## Pseudomonas aeruginosa lpxC UDP-3-O-acyl-N-acetylglucosamine deacetylase

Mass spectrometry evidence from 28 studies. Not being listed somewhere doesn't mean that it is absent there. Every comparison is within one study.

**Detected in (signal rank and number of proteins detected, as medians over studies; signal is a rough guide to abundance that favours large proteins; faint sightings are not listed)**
* cultured cells (Pseudomonas aeruginosa with Pseudomonas phage WCHPA-P1)  rank 120 of 3400 (1 study)
* cultured cells (Pseudomonas aeruginosa with Pseudomonas phage phiKZ)  rank 230 of 3000 (2 studies, 210 to 240)
* cultured cells  rank 270 of 2500 (22 studies, middle half 200 to 350)
* intracellular in epithelial cells (Pseudomonas aeruginosa with Homo sapiens)  rank 530 of 4200 (1 study)

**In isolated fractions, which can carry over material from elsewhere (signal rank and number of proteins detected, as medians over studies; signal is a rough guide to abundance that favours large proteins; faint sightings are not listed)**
* cultured cells, soluble fraction  rank 150 of 2200 (1 study)
* cultured cells, polyphosphate granule-enriched pellet  rank 100 of 720 (1 study)
* cultured cells, cell surface  rank 140 of 930 (1 study)
* cultured cells, membranes  rank 350 of 3600 (1 study)
* cultured cells, extracellular vesicles  rank 390 of 1800 (1 study)

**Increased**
* Pseudomonas aeruginosa UCBPP-PA14 cells in MOPS minimal medium | nutrient-replete growth vs 48 h nitrogen starvation | 4.7× (n=4)